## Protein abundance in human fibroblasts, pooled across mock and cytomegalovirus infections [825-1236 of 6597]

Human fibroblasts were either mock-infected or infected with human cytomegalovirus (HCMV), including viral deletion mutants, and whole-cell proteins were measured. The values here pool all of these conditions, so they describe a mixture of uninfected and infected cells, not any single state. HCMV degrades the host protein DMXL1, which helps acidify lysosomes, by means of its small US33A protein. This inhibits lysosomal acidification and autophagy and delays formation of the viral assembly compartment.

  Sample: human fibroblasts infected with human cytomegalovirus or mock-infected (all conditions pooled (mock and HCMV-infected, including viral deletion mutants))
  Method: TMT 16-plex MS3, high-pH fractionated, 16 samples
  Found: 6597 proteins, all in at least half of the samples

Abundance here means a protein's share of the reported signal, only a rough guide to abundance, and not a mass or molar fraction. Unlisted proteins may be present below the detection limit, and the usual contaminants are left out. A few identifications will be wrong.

| Rank | Gene name | Accession | Matched species | Share (%) |
| --- | --- | --- | --- | --- |
| 825 | SF3A3 | Q12874 | Homo sapiens | 0.029 |
| 826 | CAP2 | P40123 | Homo sapiens | 0.029 |
| 827 | MYO1B | O43795 | Homo sapiens | 0.029 |
| 828 | VDAC3 | Q9Y277 | Homo sapiens | 0.029 |
| 829 | CAPRIN1 | Q14444 | Homo sapiens | 0.029 |
| 830 | PPIF | P30405 | Homo sapiens | 0.029 |
| 831 | RAB3GAP2 | Q9H2M9 | Homo sapiens | 0.029 |
| 832 | NAPA | P54920 | Homo sapiens | 0.029 |
| 833 | DDX19B | Q9UMR2 | Homo sapiens | 0.029 |
| 834 | RAB3GAP1 | Q15042 | Homo sapiens | 0.029 |
| 835 | SEC23B | Q15437 | Homo sapiens | 0.029 |
| 836 | PXN | P49023 | Homo sapiens | 0.029 |
| 837 | AK2 | P54819 | Homo sapiens | 0.029 |
| 838 | GSTM3 | P21266 | Homo sapiens | 0.029 |
| 839 | DYNC1LI2 | O43237 | Homo sapiens | 0.029 |
| 840 | AFDN | P55196 | Homo sapiens | 0.029 |
| 841 | UTP20 | O75691 | Homo sapiens | 0.029 |
| 842 | PSMD6 | Q15008 | Homo sapiens | 0.029 |
| 843 | EIF3F | O00303 | Homo sapiens | 0.029 |
| 844 | RPAP3 | Q9H6T3 | Homo sapiens | 0.029 |
| 845 | HSPA2 | P54652 | Homo sapiens | 0.029 |
| 846 | UQCRC1 | P31930 | Homo sapiens | 0.029 |
| 847 | SMARCA4 | P51532 | Homo sapiens | 0.029 |
| 848 | SUCLG2 | Q96I99 | Homo sapiens | 0.029 |
| 849 | CDC42 | P60953 | Homo sapiens | 0.029 |
| 850 | GBE1 | Q04446 | Homo sapiens | 0.029 |
| 851 | INF2 | Q27J81 | Homo sapiens | 0.029 |
| 852 | GSTM1 | P09488 | Homo sapiens | 0.029 |
| 853 | NMT1 | P30419 | Homo sapiens | 0.029 |
| 854 | VASP | P50552 | Homo sapiens | 0.029 |
| 855 | SART1 | O43290 | Homo sapiens | 0.029 |
| 856 | GFM1 | Q96RP9 | Homo sapiens | 0.029 |
| 857 | HCFC1 | P51610 | Homo sapiens | 0.029 |
| 858 | SAFB | Q15424 | Homo sapiens | 0.029 |
| 859 | OSBP | P22059 | Homo sapiens | 0.029 |
| 860 | DLST | P36957 | Homo sapiens | 0.029 |
| 861 | HP1BP3 | Q5SSJ5 | Homo sapiens | 0.028 |
| 862 | TRS1 | Q6SVX2 | Human cytomegalovirus | 0.028 |
| 863 | ACTR1B | P42025 | Homo sapiens | 0.028 |
| 864 | S100A4 | P26447 | Homo sapiens | 0.028 |
| 865 | ERC1 | Q8IUD2 | Homo sapiens | 0.028 |
| 866 | ASPH | Q12797 | Homo sapiens | 0.028 |
| 867 | FAM120A | Q9NZB2 | Homo sapiens | 0.028 |
| 868 | ABCF2 | Q9UG63 | Homo sapiens | 0.028 |
| 869 | MTHFD1L | Q6UB35 | Homo sapiens | 0.028 |
| 870 | PUF60 | Q9UHX1 | Homo sapiens | 0.028 |
| 871 | COPS4 | Q9BT78 | Homo sapiens | 0.028 |
| 872 | RSU1 | Q15404 | Homo sapiens | 0.028 |
| 873 | PRPH | P41219 | Homo sapiens | 0.028 |
| 874 | COMT | P21964 | Homo sapiens | 0.028 |
| 875 | CAPNS1 | P04632 | Homo sapiens | 0.028 |
| 876 | P4HA2 | O15460 | Homo sapiens | 0.028 |
| 877 | GTF2I | P78347 | Homo sapiens | 0.028 |
| 878 | ATP5PO | P48047 | Homo sapiens | 0.028 |
| 879 | KPNA3 | O00505 | Homo sapiens | 0.028 |
| 880 | EIF3G | O75821 | Homo sapiens | 0.028 |
| 881 | CMPK1 | P30085 | Homo sapiens | 0.028 |
| 882 | SNRNP70 | P08621 | Homo sapiens | 0.028 |
| 883 | IARS2 | Q9NSE4 | Homo sapiens | 0.028 |
| 884 | NUP98 | P52948 | Homo sapiens | 0.028 |
| 885 | UL48 | Q6SW84 | Human cytomegalovirus | 0.028 |
| 886 | DHX30 | Q7L2E3 | Homo sapiens | 0.028 |
| 887 | ROCK1 | Q13464 | Homo sapiens | 0.028 |
| 888 | HEXB | P07686 | Homo sapiens | 0.028 |
| 889 | EIF3J | O75822 | Homo sapiens | 0.028 |
| 890 | TOP2A | P11388 | Homo sapiens | 0.028 |
| 891 | SYNE1 | Q8NF91 | Homo sapiens | 0.027 |
| 892 | ACO1 | P21399 | Homo sapiens | 0.027 |
| 893 | TWF2 | Q6IBS0 | Homo sapiens | 0.027 |
| 894 | PACSIN2 | Q9UNF0 | Homo sapiens | 0.027 |
| 895 | SRRM2 | Q9UQ35 | Homo sapiens | 0.027 |
| 896 | RRP12 | Q5JTH9 | Homo sapiens | 0.027 |
| 897 | RPS14 | P62263 | Homo sapiens | 0.027 |
| 898 | PNP | P00491 | Homo sapiens | 0.027 |
| 899 | S100A10 | P60903 | Homo sapiens | 0.027 |
| 900 | SAFB2 | Q14151 | Homo sapiens | 0.027 |
| 901 | DDX18 | Q9NVP1 | Homo sapiens | 0.027 |
| 902 | TAF15 | Q92804 | Homo sapiens | 0.027 |
| 903 | MYDGF | Q969H8 | Homo sapiens | 0.027 |
| 904 | PPM1G | O15355 | Homo sapiens | 0.027 |
| 905 | CNBP | P62633 | Homo sapiens | 0.027 |
| 906 | COPS2 | P61201 | Homo sapiens | 0.027 |
| 907 | BICD2 | Q8TD16 | Homo sapiens | 0.027 |
| 908 | CUL3 | Q13618 | Homo sapiens | 0.027 |
| 909 | LRPAP1 | P30533 | Homo sapiens | 0.027 |
| 910 | TBCE | Q15813 | Homo sapiens | 0.027 |
| 911 | RAPH1 | Q70E73 | Homo sapiens | 0.027 |
| 912 | PSMD14 | O00487 | Homo sapiens | 0.027 |
| 913 | HNRNPF | P52597 | Homo sapiens | 0.027 |
| 914 | PAFAH1B1 | P43034 | Homo sapiens | 0.027 |
| 915 | SMARCA5 | O60264 | Homo sapiens | 0.027 |
| 916 | CLUH | O75153 | Homo sapiens | 0.027 |
| 917 | IFIT3 | O14879 | Homo sapiens | 0.027 |
| 918 | KIF5A | Q12840 | Homo sapiens | 0.027 |
| 919 | UBE2I | P63279 | Homo sapiens | 0.027 |
| 920 | RPL29 | P47914 | Homo sapiens | 0.027 |
| 921 | LMAN1 | P49257 | Homo sapiens | 0.027 |
| 922 | PSMD7 | P51665 | Homo sapiens | 0.027 |
| 923 | MYO1E | Q12965 | Homo sapiens | 0.027 |
| 924 | DDX23 | Q9BUQ8 | Homo sapiens | 0.027 |
| 925 | CCDC47 | Q96A33 | Homo sapiens | 0.027 |
| 926 | NAPG | Q99747 | Homo sapiens | 0.027 |
| 927 | BCLAF1 | Q9NYF8 | Homo sapiens | 0.027 |
| 928 | UMPS | P11172 | Homo sapiens | 0.026 |
| 929 | SMCHD1 | A6NHR9 | Homo sapiens | 0.026 |
| 930 | NUP133 | Q8WUM0 | Homo sapiens | 0.026 |
| 931 | CEBPZ | Q03701 | Homo sapiens | 0.026 |
| 932 | PNN | Q9H307 | Homo sapiens | 0.026 |
| 933 | NRDC | O43847 | Homo sapiens | 0.026 |
| 934 | CSRP1 | P21291 | Homo sapiens | 0.026 |
| 935 | PSME2 | Q9UL46 | Homo sapiens | 0.026 |
| 936 | KPNA2 | P52292 | Homo sapiens | 0.026 |
| 937 | STXBP1 | P61764 | Homo sapiens | 0.026 |
| 938 | UQCRC2 | P22695 | Homo sapiens | 0.026 |
| 939 | PSMB7 | Q99436 | Homo sapiens | 0.026 |
| 940 | GOLGA2 | Q08379 | Homo sapiens | 0.026 |
| 941 | ITGA5 | P08648 | Homo sapiens | 0.026 |
| 942 | MAT2A | P31153 | Homo sapiens | 0.026 |
| 943 | METAP2 | P50579 | Homo sapiens | 0.026 |
| 944 | NSFL1C | Q9UNZ2 | Homo sapiens | 0.026 |
| 945 | DIS3 | Q9Y2L1 | Homo sapiens | 0.026 |
| 946 | SNRPD2 | P62316 | Homo sapiens | 0.026 |
| 947 | ALDH9A1 | P49189 | Homo sapiens | 0.026 |
| 948 | PLOD3 | O60568 | Homo sapiens | 0.026 |
| 949 | CSNK2A1 | P68400 | Homo sapiens | 0.026 |
| 950 | PEPD | P12955 | Homo sapiens | 0.026 |
| 951 | CC2D1A | Q6P1N0 | Homo sapiens | 0.026 |
| 952 | PAK2 | Q13177 | Homo sapiens | 0.026 |
| 953 | PPP5C | P53041 | Homo sapiens | 0.026 |
| 954 | RO60 | P10155 | Homo sapiens | 0.026 |
| 955 | HSD17B12 | Q53GQ0 | Homo sapiens | 0.026 |
| 956 | RALY | Q9UKM9 | Homo sapiens | 0.026 |
| 957 | TBCA | O75347 | Homo sapiens | 0.026 |
| 958 | APEH | P13798 | Homo sapiens | 0.026 |
| 959 | PGM2 | Q96G03 | Homo sapiens | 0.026 |
| 960 | MSH6 | P52701 | Homo sapiens | 0.026 |
| 961 | EMC1 | Q8N766 | Homo sapiens | 0.026 |
| 962 | CORO1B | Q9BR76 | Homo sapiens | 0.026 |
| 963 | TPD52L2 | O43399 | Homo sapiens | 0.026 |
| 964 | PIK3C2A | O00443 | Homo sapiens | 0.026 |
| 965 | RANBP1 | P43487 | Homo sapiens | 0.026 |
| 966 | DDX42 | Q86XP3 | Homo sapiens | 0.026 |
| 967 | DNAJC8 | O75937 | Homo sapiens | 0.026 |
| 968 | KIF11 | P52732 | Homo sapiens | 0.025 |
| 969 | NEXN | Q0ZGT2 | Homo sapiens | 0.025 |
| 970 | MARCKS | P29966 | Homo sapiens | 0.025 |
| 971 | EIF2AK2 | P19525 | Homo sapiens | 0.025 |
| 972 | NUDT5 | Q9UKK9 | Homo sapiens | 0.025 |
| 973 | RPS15 | P62841 | Homo sapiens | 0.025 |
| 974 | AIP | O00170 | Homo sapiens | 0.025 |
| 975 | ETFB | P38117 | Homo sapiens | 0.025 |
| 976 | ARPC3 | O15145 | Homo sapiens | 0.025 |
| 977 | FBL | P22087 | Homo sapiens | 0.025 |
| 978 | PRKAR2A | P13861 | Homo sapiens | 0.025 |
| 979 | RL12 | Q6SWD0 | Human cytomegalovirus | 0.025 |
| 980 | VPS13C | Q709C8 | Homo sapiens | 0.025 |
| 981 | CYB5R3 | P00387 | Homo sapiens | 0.025 |
| 982 | MESD | Q14696 | Homo sapiens | 0.025 |
| 983 | FAM114A2 | Q9NRY5 | Homo sapiens | 0.025 |
| 984 | SPART | Q8N0X7 | Homo sapiens | 0.025 |
| 985 | YTHDF3 | Q7Z739 | Homo sapiens | 0.025 |
| 986 | HAGH | Q16775 | Homo sapiens | 0.025 |
| 987 | PGLS | O95336 | Homo sapiens | 0.025 |
| 988 | SUB1 | P53999 | Homo sapiens | 0.025 |
| 989 | SEC13 | P55735 | Homo sapiens | 0.025 |
| 990 | C1QBP | Q07021 | Homo sapiens | 0.025 |
| 991 | PCM1 | Q15154 | Homo sapiens | 0.025 |
| 992 | SCRN1 | Q12765 | Homo sapiens | 0.025 |
| 993 | MLEC | Q14165 | Homo sapiens | 0.025 |
| 994 | PYCR1 | P32322 | Homo sapiens | 0.025 |
| 995 | SYNE2 | Q8WXH0 | Homo sapiens | 0.025 |
| 996 | DBN1 | Q16643 | Homo sapiens | 0.025 |
| 997 | PLOD2 | O00469 | Homo sapiens | 0.025 |
| 998 | SSBP1 | Q04837 | Homo sapiens | 0.025 |
| 999 | DRG1 | Q9Y295 | Homo sapiens | 0.025 |
| 1000 | NUFIP2 | Q7Z417 | Homo sapiens | 0.025 |
| 1001 | NNMT | P40261 | Homo sapiens | 0.025 |
| 1002 | BTF3 | P20290 | Homo sapiens | 0.025 |
| 1003 | SNX1 | Q13596 | Homo sapiens | 0.025 |
| 1004 | ARHGAP1 | Q07960 | Homo sapiens | 0.025 |
| 1005 | ALDH7A1 | P49419 | Homo sapiens | 0.025 |
| 1006 | PPP2R2A | P63151 | Homo sapiens | 0.025 |
| 1007 | PPA2 | Q9H2U2 | Homo sapiens | 0.025 |
| 1008 | PDAP1 | Q13442 | Homo sapiens | 0.025 |
| 1009 | ATP5PB | P24539 | Homo sapiens | 0.025 |
| 1010 | MDN1 | Q9NU22 | Homo sapiens | 0.025 |
| 1011 | PLAA | Q9Y263 | Homo sapiens | 0.025 |
| 1012 | TRX2 | F5HIN9 | Human cytomegalovirus | 0.025 |
| 1013 | CYCS | P99999 | Homo sapiens | 0.025 |
| 1014 | ELAVL1 | Q15717 | Homo sapiens | 0.025 |
| 1015 | FAM98A | Q8NCA5 | Homo sapiens | 0.025 |
| 1016 | ANP32B | Q92688 | Homo sapiens | 0.024 |
| 1017 | PITPNB | P48739 | Homo sapiens | 0.024 |
| 1018 | TBCD | Q9BTW9 | Homo sapiens | 0.024 |
| 1019 | RPS26 | P62854 | Homo sapiens | 0.024 |
| 1020 | TMOD3 | Q9NYL9 | Homo sapiens | 0.024 |
| 1021 | PTGES3 | Q15185 | Homo sapiens | 0.024 |
| 1022 | SAR1B | Q9Y6B6 | Homo sapiens | 0.024 |
| 1023 | UFM1 | P61960 | Homo sapiens | 0.024 |
| 1024 | ECI2 | O75521 | Homo sapiens | 0.024 |
| 1025 | HMGA1 | P17096 | Homo sapiens | 0.024 |
| 1026 | AFG2A | Q8NB90 | Homo sapiens | 0.024 |
| 1027 | WASHC5 | Q12768 | Homo sapiens | 0.024 |
| 1028 | SART3 | Q15020 | Homo sapiens | 0.024 |
| 1029 | PSME3 | P61289 | Homo sapiens | 0.024 |
| 1030 | FTSJ3 | Q8IY81 | Homo sapiens | 0.024 |
| 1031 | ME2 | P23368 | Homo sapiens | 0.024 |
| 1032 | ARPC1B | O15143 | Homo sapiens | 0.024 |
| 1033 | PDCD5 | O14737 | Homo sapiens | 0.024 |
| 1034 | HBS1L | Q9Y450 | Homo sapiens | 0.024 |
| 1035 | AHCTF1 | Q8WYP5 | Homo sapiens | 0.024 |
| 1036 | HOOK3 | Q86VS8 | Homo sapiens | 0.024 |
| 1037 | SLTM | Q9NWH9 | Homo sapiens | 0.024 |
| 1038 | RAB5C | P51148 | Homo sapiens | 0.024 |
| 1039 | DDX39A | O00148 | Homo sapiens | 0.024 |
| 1040 | RPL35 | P42766 | Homo sapiens | 0.024 |
| 1041 | CLINT1 | Q14677 | Homo sapiens | 0.024 |
| 1042 | CRTAP | O75718 | Homo sapiens | 0.024 |
| 1043 | ACOT9 | Q9Y305 | Homo sapiens | 0.024 |
| 1044 | MCTS1 | Q9ULC4 | Homo sapiens | 0.024 |
| 1045 | PSMA2 | P25787 | Homo sapiens | 0.024 |
| 1046 | IKBIP | Q70UQ0 | Homo sapiens | 0.024 |
| 1047 | SH3PXD2B | A1X283 | Homo sapiens | 0.024 |
| 1048 | NUCB2 | P80303 | Homo sapiens | 0.024 |
| 1049 | ARFGEF1 | Q9Y6D6 | Homo sapiens | 0.024 |
| 1050 | LACTB2 | Q53H82 | Homo sapiens | 0.024 |
| 1051 | ANKHD1 | Q8IWZ3 | Homo sapiens | 0.024 |
| 1052 | TXLNA | P40222 | Homo sapiens | 0.024 |
| 1053 | PRPF3 | O43395 | Homo sapiens | 0.024 |
| 1054 | RPS20 | P60866 | Homo sapiens | 0.024 |
| 1055 | RAP1GDS1 | P52306 | Homo sapiens | 0.023 |
| 1056 | PSMB1 | P20618 | Homo sapiens | 0.023 |
| 1057 | ATP6V1E1 | P36543 | Homo sapiens | 0.023 |
| 1058 | SNX2 | O60749 | Homo sapiens | 0.023 |
| 1059 | ADSL | P30566 | Homo sapiens | 0.023 |
| 1060 | HDAC2 | Q92769 | Homo sapiens | 0.023 |
| 1061 | NCKAP1 | Q9Y2A7 | Homo sapiens | 0.023 |
| 1062 | HTATSF1 | O43719 | Homo sapiens | 0.023 |
| 1063 | PPFIBP1 | Q86W92 | Homo sapiens | 0.023 |
| 1064 | RAB14 | P61106 | Homo sapiens | 0.023 |
| 1065 | CEP170 | Q5SW79 | Homo sapiens | 0.023 |
| 1066 | HMGCS1 | Q01581 | Homo sapiens | 0.023 |
| 1067 | PSMB3 | P49720 | Homo sapiens | 0.023 |
| 1068 | RPS21 | P63220 | Homo sapiens | 0.023 |
| 1069 | MTDH | Q86UE4 | Homo sapiens | 0.023 |
| 1070 | LUC7L2 | Q9Y383 | Homo sapiens | 0.023 |
| 1071 | UACA | Q9BZF9 | Homo sapiens | 0.023 |
| 1072 | FABP3 | P05413 | Homo sapiens | 0.023 |
| 1073 | RIF1 | Q5UIP0 | Homo sapiens | 0.023 |
| 1074 | MTOR | P42345 | Homo sapiens | 0.023 |
| 1075 | COPE | O14579 | Homo sapiens | 0.023 |
| 1076 | ATP6V1H | Q9UI12 | Homo sapiens | 0.023 |
| 1077 | NUTF2 | P61970 | Homo sapiens | 0.023 |
| 1078 | PARP4 | Q9UKK3 | Homo sapiens | 0.023 |
| 1079 | EDC4 | Q6P2E9 | Homo sapiens | 0.023 |
| 1080 | RPL38 | P63173 | Homo sapiens | 0.023 |
| 1081 | DNMT1 | P26358 | Homo sapiens | 0.023 |
| 1082 | LAMB1 | P07942 | Homo sapiens | 0.023 |
| 1083 | ISG15 | P05161 | Homo sapiens | 0.023 |
| 1084 | CALM1 | P62158 | Homo sapiens | 0.023 |
| 1085 | ATP2B1 | P20020 | Homo sapiens | 0.023 |
| 1086 | PSMB5 | P28074 | Homo sapiens | 0.023 |
| 1087 | SKP1 | P63208 | Homo sapiens | 0.023 |
| 1088 | SAR1A | Q9NR31 | Homo sapiens | 0.023 |
| 1089 | GSS | P48637 | Homo sapiens | 0.023 |
| 1090 | PI4K2A | Q9BTU6 | Homo sapiens | 0.023 |
| 1091 | MYCBP2 | O75592 | Homo sapiens | 0.023 |
| 1092 | RBM39 | Q14498 | Homo sapiens | 0.023 |
| 1093 | MPST | P25325 | Homo sapiens | 0.023 |
| 1094 | TMX3 | Q96JJ7 | Homo sapiens | 0.023 |
| 1095 | CLTA | P09496 | Homo sapiens | 0.023 |
| 1096 | UBE2M | P61081 | Homo sapiens | 0.023 |
| 1097 | PTPN1 | P18031 | Homo sapiens | 0.023 |
| 1098 | ATXN2 | Q99700 | Homo sapiens | 0.023 |
| 1099 | NUP155 | O75694 | Homo sapiens | 0.023 |
| 1100 | CPNE3 | O75131 | Homo sapiens | 0.022 |
| 1101 | TXNDC12 | O95881 | Homo sapiens | 0.022 |
| 1102 | ACAT2 | Q9BWD1 | Homo sapiens | 0.022 |
| 1103 | XPOT | O43592 | Homo sapiens | 0.022 |
| 1104 | ARPC4 | P59998 | Homo sapiens | 0.022 |
| 1105 | TACC1 | O75410 | Homo sapiens | 0.022 |
| 1106 | PAPSS1 | O43252 | Homo sapiens | 0.022 |
| 1107 | RBMX | P38159 | Homo sapiens | 0.022 |
| 1108 | SRRM1 | Q8IYB3 | Homo sapiens | 0.022 |
| 1109 | UBE2V1 | Q13404 | Homo sapiens | 0.022 |
| 1110 | TFG | Q92734 | Homo sapiens | 0.022 |
| 1111 | ADK | P55263 | Homo sapiens | 0.022 |
| 1112 | PPME1 | Q9Y570 | Homo sapiens | 0.022 |
| 1113 | MVD | P53602 | Homo sapiens | 0.022 |
| 1114 | EXOC4 | Q96A65 | Homo sapiens | 0.022 |
| 1115 | ELP1 | O95163 | Homo sapiens | 0.022 |
| 1116 | COX4I1 | P13073 | Homo sapiens | 0.022 |
| 1117 | NIT2 | Q9NQR4 | Homo sapiens | 0.022 |
| 1118 | CDV3 | Q9UKY7 | Homo sapiens | 0.022 |
| 1119 | ESYT2 | A0FGR8 | Homo sapiens | 0.022 |
| 1120 | MAGED2 | Q9UNF1 | Homo sapiens | 0.022 |
| 1121 | MYL6B | P14649 | Homo sapiens | 0.022 |
| 1122 | BLMH | Q13867 | Homo sapiens | 0.022 |
| 1123 | CCAR1 | Q8IX12 | Homo sapiens | 0.022 |
| 1124 | ATP6V1B2 | P21281 | Homo sapiens | 0.022 |
| 1125 | ANP32A | P39687 | Homo sapiens | 0.022 |
| 1126 | TCERG1 | O14776 | Homo sapiens | 0.022 |
| 1127 | CD2AP | Q9Y5K6 | Homo sapiens | 0.022 |
| 1128 | SCYL1 | Q96KG9 | Homo sapiens | 0.022 |
| 1129 | AKAP9 | Q99996 | Homo sapiens | 0.022 |
| 1130 | RANBP3 | Q9H6Z4 | Homo sapiens | 0.022 |
| 1131 | GET3 | O43681 | Homo sapiens | 0.022 |
| 1132 | RBM4 | Q9BWF3 | Homo sapiens | 0.022 |
| 1133 | VAC14 | Q08AM6 | Homo sapiens | 0.022 |
| 1134 | GBF1 | Q92538 | Homo sapiens | 0.022 |
| 1135 | DLAT | P10515 | Homo sapiens | 0.022 |
| 1136 | MIF | P14174 | Homo sapiens | 0.022 |
| 1137 | PALM2AKAP2 | Q9Y2D5 | Homo sapiens | 0.021 |
| 1138 | CBR3 | O75828 | Homo sapiens | 0.021 |
| 1139 | FHL2 | Q14192 | Homo sapiens | 0.021 |
| 1140 | NAV1 | Q8NEY1 | Homo sapiens | 0.021 |
| 1141 | RBM25 | P49756 | Homo sapiens | 0.021 |
| 1142 | EML4 | Q9HC35 | Homo sapiens | 0.021 |
| 1143 | SEC16A | O15027 | Homo sapiens | 0.021 |
| 1144 | RPL37A | P61513 | Homo sapiens | 0.021 |
| 1145 | AP1M1 | Q9BXS5 | Homo sapiens | 0.021 |
| 1146 | COPS3 | Q9UNS2 | Homo sapiens | 0.021 |
| 1147 | OPTN | Q96CV9 | Homo sapiens | 0.021 |
| 1148 | USP15 | Q9Y4E8 | Homo sapiens | 0.021 |
| 1149 | TARDBP | Q13148 | Homo sapiens | 0.021 |
| 1150 | COX5A | P20674 | Homo sapiens | 0.021 |
| 1151 | PDXK | O00764 | Homo sapiens | 0.021 |
| 1152 | AGPS | O00116 | Homo sapiens | 0.021 |
| 1153 | COPS5 | Q92905 | Homo sapiens | 0.021 |
| 1154 | SUCLG1 | P53597 | Homo sapiens | 0.021 |
| 1155 | ERAP1 | Q9NZ08 | Homo sapiens | 0.021 |
| 1156 | NPC2 | P61916 | Homo sapiens | 0.021 |
| 1157 | RCN2 | Q14257 | Homo sapiens | 0.021 |
| 1158 | PPP1R7 | Q15435 | Homo sapiens | 0.021 |
| 1159 | SMARCC1 | Q92922 | Homo sapiens | 0.021 |
| 1160 | ALYREF | Q86V81 | Homo sapiens | 0.021 |
| 1161 | PRMT5 | O14744 | Homo sapiens | 0.021 |
| 1162 | PFAS | O15067 | Homo sapiens | 0.021 |
| 1163 | USP8 | P40818 | Homo sapiens | 0.021 |
| 1164 | ATP1B3 | P54709 | Homo sapiens | 0.021 |
| 1165 | POLR2B | P30876 | Homo sapiens | 0.021 |
| 1166 | THOP1 | P52888 | Homo sapiens | 0.021 |
| 1167 | IFIT1 | P09914 | Homo sapiens | 0.021 |
| 1168 | SGTA | O43765 | Homo sapiens | 0.021 |
| 1169 | NBAS | A2RRP1 | Homo sapiens | 0.021 |
| 1170 | PSMD5 | Q16401 | Homo sapiens | 0.021 |
| 1171 | TMED2 | Q15363 | Homo sapiens | 0.021 |
| 1172 | XPO5 | Q9HAV4 | Homo sapiens | 0.021 |
| 1173 | ASCC3 | Q8N3C0 | Homo sapiens | 0.021 |
| 1174 | SLC25A13 | Q9UJS0 | Homo sapiens | 0.021 |
| 1175 | TMED9 | Q9BVK6 | Homo sapiens | 0.021 |
| 1176 | PARVA | Q9NVD7 | Homo sapiens | 0.021 |
| 1177 | TRIM16 | O95361 | Homo sapiens | 0.021 |
| 1178 | MYO9B | Q13459 | Homo sapiens | 0.021 |
| 1179 | RAB11B | Q15907 | Homo sapiens | 0.021 |
| 1180 | PRRC1 | Q96M27 | Homo sapiens | 0.021 |
| 1181 | PAK1 | Q13153 | Homo sapiens | 0.021 |
| 1182 | HMOX2 | P30519 | Homo sapiens | 0.021 |
| 1183 | XRN1 | Q8IZH2 | Homo sapiens | 0.021 |
| 1184 | COX5B | P10606 | Homo sapiens | 0.021 |
| 1185 | GLG1 | Q92896 | Homo sapiens | 0.021 |
| 1186 | COG3 | Q96JB2 | Homo sapiens | 0.021 |
| 1187 | RNF213 | Q63HN8 | Homo sapiens | 0.021 |
| 1188 | HIP1R | O75146 | Homo sapiens | 0.021 |
| 1189 | TOR1AIP1 | Q5JTV8 | Homo sapiens | 0.021 |
| 1190 | RTN4 | Q9NQC3 | Homo sapiens | 0.021 |
| 1191 | CUL4A | Q13619 | Homo sapiens | 0.02 |
| 1192 | AKAP13 | Q12802 | Homo sapiens | 0.02 |
| 1193 | PSMB4 | P28070 | Homo sapiens | 0.02 |
| 1194 | AKAP12 | Q02952 | Homo sapiens | 0.02 |
| 1195 | NUP107 | P57740 | Homo sapiens | 0.02 |
| 1196 | NUP54 | Q7Z3B4 | Homo sapiens | 0.02 |
| 1197 | REXO2 | Q9Y3B8 | Homo sapiens | 0.02 |
| 1198 | DNAJB11 | Q9UBS4 | Homo sapiens | 0.02 |
| 1199 | PRDX3 | P30048 | Homo sapiens | 0.02 |
| 1200 | TMPO | P42166 | Homo sapiens | 0.02 |
| 1201 | PDHA1 | P08559 | Homo sapiens | 0.02 |
| 1202 | PTBP3 | O95758 | Homo sapiens | 0.02 |
| 1203 | PBRM1 | Q86U86 | Homo sapiens | 0.02 |
| 1204 | DECR1 | Q16698 | Homo sapiens | 0.02 |
| 1205 | ZNF638 | Q14966 | Homo sapiens | 0.02 |
| 1206 | SRSF4 | Q08170 | Homo sapiens | 0.02 |
| 1207 | gB | F5HB53 | Human cytomegalovirus | 0.02 |
| 1208 | LMAN2 | Q12907 | Homo sapiens | 0.02 |
| 1209 | PRRC2A | P48634 | Homo sapiens | 0.02 |
| 1210 | SNRPA | P09012 | Homo sapiens | 0.02 |
| 1211 | YLPM1 | P49750 | Homo sapiens | 0.02 |
| 1212 | PMM2 | O15305 | Homo sapiens | 0.02 |
| 1213 | POLR1A | O95602 | Homo sapiens | 0.02 |
| 1214 | PDLIM5 | Q96HC4 | Homo sapiens | 0.02 |
| 1215 | PLCG1 | P19174 | Homo sapiens | 0.02 |
| 1216 | FUS | P35637 | Homo sapiens | 0.02 |
| 1217 | IFIT5 | Q13325 | Homo sapiens | 0.02 |
| 1218 | CIRBP | Q14011 | Homo sapiens | 0.02 |
| 1219 | THOC2 | Q8NI27 | Homo sapiens | 0.02 |
| 1220 | ZW10 | O43264 | Homo sapiens | 0.02 |
| 1221 | ZFR | Q96KR1 | Homo sapiens | 0.02 |
| 1222 | USP10 | Q14694 | Homo sapiens | 0.02 |
| 1223 | TRMT10C | Q7L0Y3 | Homo sapiens | 0.02 |
| 1224 | MRE11 | P49959 | Homo sapiens | 0.02 |
| 1225 | CNP | P09543 | Homo sapiens | 0.02 |
| 1226 | RBM28 | Q9NW13 | Homo sapiens | 0.02 |
| 1227 | CPNE1 | Q99829 | Homo sapiens | 0.02 |
| 1228 | AQR | O60306 | Homo sapiens | 0.02 |
| 1229 | WDR3 | Q9UNX4 | Homo sapiens | 0.02 |
| 1230 | IDH3A | P50213 | Homo sapiens | 0.02 |
| 1231 | CDC42BPA | Q5VT25 | Homo sapiens | 0.02 |
| 1232 | EXOC7 | Q9UPT5 | Homo sapiens | 0.02 |
| 1233 | FAM114A1 | Q8IWE2 | Homo sapiens | 0.02 |
| 1234 | CAPG | P40121 | Homo sapiens | 0.02 |
| 1235 | NDRG1 | Q92597 | Homo sapiens | 0.02 |
| 1236 | USP24 | Q9UPU5 | Homo sapiens | 0.02 |